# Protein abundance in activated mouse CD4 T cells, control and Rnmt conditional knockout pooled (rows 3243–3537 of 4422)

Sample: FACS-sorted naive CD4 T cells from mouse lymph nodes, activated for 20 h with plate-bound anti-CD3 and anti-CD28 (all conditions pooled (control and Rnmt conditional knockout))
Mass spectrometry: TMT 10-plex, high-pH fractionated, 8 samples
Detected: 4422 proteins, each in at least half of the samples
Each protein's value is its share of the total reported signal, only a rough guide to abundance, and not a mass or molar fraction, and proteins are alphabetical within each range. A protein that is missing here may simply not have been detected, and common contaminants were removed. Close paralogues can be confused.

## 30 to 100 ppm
gene,protein id
Abt1,Q9QYL7
Acot8,P58137
Acox3,Q9EPL9
Actc1/Actg2/Acta1/…,P68033
Adat3,Q6PAT0
Adh1,P00329
Aff4,Q9ESC8
Afg3l1,Q920A7
Ahcyl1,Q80SW1
Aldh3a2,P47740
Alkbh7,Q9D6Z0
Anapc5,Q8BTZ4
Angel2,Q8K1C0
Ankrd28,Q505D1
Ankzf1,Q80UU1
Apobec3,Q99J72
Arfgap1,Q9EPJ9
Arid4b,A2CG63
Arl1,P61211
Arnt,P53762
Asb3,Q9WV72
Ascc2,Q91WR3
Asf1b,Q9DAP7
Atg5,Q99J83
Atp6v0d1,P51863
Atpaf1,Q811I0
Atpaf2,Q91YY4
Bcl2a1,Q07440
Brd8,Q8R3B7
Brd9,Q3UQU0
Brix1,Q9DCA5
Bst2,Q8R2Q8
Btf3,Q64152
Cant1,Q8VCF1
Capns1,O88456
Ccnk,O88874
Ccny,Q8BGU5
Cep170,Q6A065
Cep57,Q8CEE0
Cep95,Q8BVV7
Chp1,P61022
Chtf18,Q8BIW9
Cib1,Q9Z0F4
Clasrp,Q8CFC7
Clcc1,Q99LI2
Clcn3,P51791
Clec16a,Q80U30
Cmtm6,Q9CZ69
Cnn2,Q08093
Cnot10,Q8BH15
Cnot6l,Q8VEG6
Cnpy4,Q8BQ47
Comp,Q9R0G6
Csnk1g1,Q8BTH8
Cstf2t,Q8C7E9
Ctc1,Q5SUQ9
Cyb5r1,Q9DB73
Cyb5r4,Q3TDX8
Dars2,Q8BIP0
Dennd1c,Q8CFK6
Det1,Q9D0A0
Dguok,Q9QX60
Dhdds,Q99KU1
Dhps,Q3TXU5
Dhx34,Q9DBV3
Dlgap4,B1AZP2
Dok1,P97465
Drosha,Q5HZJ0
Dtx3l,Q3UIR3
Dus2,Q9D7B1
Dym,Q8CHY3
Dync1li2,Q6PDL0
Elf1,Q60775
Eral1,Q9CZU4
Ercc5,P35689
Ewsr1,Q61545
Faap100,A2ACJ2
Fam193a,Q8CGI1
Fem1aa/Fem1al,Q9Z2G1
Fibp,Q9JI19
Flcn,Q8QZS3
Fpgs,P48760
Fyttd1,Q91Z49
Galnt12,Q8BGT9
Gatb,Q99JT1
Gba2,Q69ZF3
Ggnbp2,Q5SV77
Glipr1,Q9CWG1
Glipr2,Q9CYL5
Gmfb,Q9CQI3
Gpatch8,A2A6A1
Grhpr,Q91Z53
Gtpbp3,Q923K4
Haus3,Q8QZX2
Hivep2,Q3UHF7
Hmga1,P17095
Hprt1,P00493
Hps1,O08983
Hsd17b7,O88736
Hsf1,P38532
Ikbke,Q9R0T8
Il6st,Q00560
Impa2,Q91UZ5
Ints15,Q8BGA7
Irf3,P70671
Itpk1,Q8BYN3
Jmjd6,Q9ERI5
Josd1,Q9DBJ6
Kansl1,Q80TG1
Kat2a,Q9JHD2
Kbtbd8,Q3UQV5
Kcnn4,O89109
Kdm3b,Q6ZPY7
Khdrbs1,Q60749
Khnyn,Q80U38
Kif20b,Q80WE4
Kin,Q8K339
Lancl2,Q9JJK2
Lat,O54957
Lgals3bp,Q07797
Limd1,Q9QXD8
Lime1,Q9EQR5
Lrp6,O88572
Lrrc41,Q8K1C9
Lypla2,Q9WTL7
Man2b2,O54782
Map2k7,Q8CE90
Mark3,Q03141
Mars2,Q499X9
Mbd1,Q9Z2E2
Mecr,Q9DCS3
Med16,Q6PGF3
Med6,Q921D4
Mfsd5,Q921Y4
Mgat1,P27808
Mier2,Q3U3N0
Mindy3,Q9CV28
Mlst8,Q9DCJ1
Mmab,Q9D273
Mpi,Q924M7
Mrgbp,Q9DAT2
Mrpl16,Q99N93
Mrps23,Q8VE22
Msl1,Q6PDM1
Msl3,Q9WVG9
Mthfsd,Q3URQ7
Mto1,Q923Z3
Naa16,Q9DBB4
Nab1,Q61122
Nadk2,Q8C5H8
Nagpa,Q8BJ48
Nat9,Q3UG98
Ncapd2,Q8K2Z4
Ncaph2,Q8BSP2
Nck1,Q99M51
Ncoa2,Q61026
Ndrg1,Q62433
Ndufaf3,Q9JKL4
Ndufv2,Q9D6J6
Neurl4,Q5NCX5
Nfyb,P63139
Nr4a3,Q9QZB6
Nsun6,Q7TS68
Nubp1,Q9R060
Nudt16l1,Q8VHN8
Nup62,Q63850
Orc5,Q9WUV0
Otulinl,Q3TVP5
Parp2,O88554
Patl1,Q3TC46
Phax,Q9JJT9
Phc2,Q9QWH1
Phf20l1,Q8CCJ9
Phykpl,Q8R1K4
Pi4kb,Q8BKC8
Pias1,O88907
Pigo,Q9JJI6
Plcl2,Q8K394
Pld3,O35405
Plek,Q9JHK5
Poc5,Q9DBS8
Poglut2,Q9JHP7
Pogz,Q8BZH4
Polg,P54099
Ppa2,Q91VM9
Ppm1b,P36993
Prim2,P33610
Prmt3,Q922H1
Psrc1,Q9D0P7
Ptpn12,P35831
Ptpn22,P29352
Ptrh2,Q8R2Y8
Pum2,Q80U58
Pxn,Q8VI36
Rab35,Q6PHN9
Rab3gap2,Q8BMG7
Rab4b,Q91ZR1
Rabep1,O35551
Rcor1,Q8CFE3
Reep4,Q8K072
Rgs19/Rgs17/Rgs20,Q9CX84
Rilpl2,Q99LE1
Rmnd5a,Q80YQ8
Rnaseh2b,Q80ZV0
Rnaseh2c,Q9CQ18
Rnasel,Q05921
Rnf170,Q8CBG9
Rptor,Q8K4Q0
Rpusd4,Q9CWX4
Rrp7a,Q9D1C9
Rtf2,Q99K95
RTRAF,Q9CQE8
Samd1,D3YXK1
Scap,Q6GQT6
Scarb2,O35114
Secisbp2l,Q6A098
Selenos,Q9BCZ4
Selplg,Q62170
Senp6,Q6P7W0
Septin6,Q9R1T4
Sesn3,Q9CYP7
Sgpl1,Q8R0X7
Shprh,Q7TPQ3
Siva1,O54926
Slain1,Q68FF7
Slc25a45,Q8CFJ7
Slc25a46,Q9CQS4
Slc29a3,Q99P65
Slc5a3,Q9JKZ2
Spg11,Q3UHA3
Spice1,Q8C804
Spin1,Q61142
Sptlc2,P97363
Srek1,Q8BZX4
Srpk2,O54781
Stard3,Q61542
Stk11ip,Q3TAA7
Stx16,Q8BVI5
Stx18,Q8VDS8
Sun1,Q9D666
Tada3,Q8R0L9
Taf1c,Q6PDZ2
Tamm41,Q3TUH1
Tank,P70347
Tars3,Q8BLY2
Tcf20,Q9EPQ8
Tdg,P56581
Tdrp,Q8C5P7
Tfcp2,Q9ERA0
Thoc6,Q5U4D9
Thyn1,Q91YJ3
Tlk2,O55047
Tmem209,Q8BRG8
Tnik,P83510
Tnpo2,Q99LG2
Tprg1l,Q9DBS2
Trabd,Q99JY4
Traf2,P39429
Trappc12,Q8K2L8
Trpv2,Q9WTR1
Trub1,Q8C0D0
Tspyl1,O88852
Ttc4,Q8R3H9
Tubgcp2,Q921G8
Tubgcp5,Q8BKN5
Txnrd3,Q99MD6
Tysnd1,Q9DBA6
Uap1,Q91YN5
Uap1l1,Q3TW96
Ube2s,Q921J4
Ubl7,Q91W67
Use1,Q9CQ56
Usf1,Q61069
Utp14b,Q6EJB6
Vipas39,Q8BGQ1
Vkorc1,Q9CRC0
Vps26a,P40336
Vps26c,O35075
Vrk2,Q8BN21
Vta1,Q9CR26
Wdfy1,E9Q4P1
Wdr44,Q6NVE8
Wdr45,Q91VM3
Wwp2,Q9DBH0
Xpc,P51612
Xrcc1,Q60596
Yju2,Q9D6J3
Ypel5,P62700
Ywhab,Q9CQV8
Zcchc9,Q8R1J3
Zfpl1,Q9DB43
Znf639,Q99KZ6
Znf771,Q8BJ90
Zng1,Q8VEH6
Zyx,Q62523